# MYOB1 Myosin-binding protein 1, Arabidopsis thaliana

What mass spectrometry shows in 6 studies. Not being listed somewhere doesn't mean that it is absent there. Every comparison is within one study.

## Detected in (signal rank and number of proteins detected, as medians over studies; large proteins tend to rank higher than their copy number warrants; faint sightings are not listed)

  seedling [no. 2600 of 5400 (2 studies, 2000 to 3300)]
  shoot [no. 4000 of 6100 (2 studies, 3900 to 4200)]
  whole plant [no. 5200 of 8500 (2 studies, 3600 to 6700)]

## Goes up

  nitrogen starvation vs control with nitrogen, in atg5 knockout — Arabidopsis thaliana plants — 3.9x (n=4)
  nitrogen starvation vs control with nitrogen, in atg7 knockout — Arabidopsis thaliana plants — 2.1x (n=4)
  nitrogen starvation vs control with nitrogen, in atg8 nine-gene mutant — Arabidopsis thaliana plants — 4.8x (n=4)

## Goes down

  nitrogen starvation vs control with nitrogen — Arabidopsis thaliana Col-0 plants — 1.7x (n=4)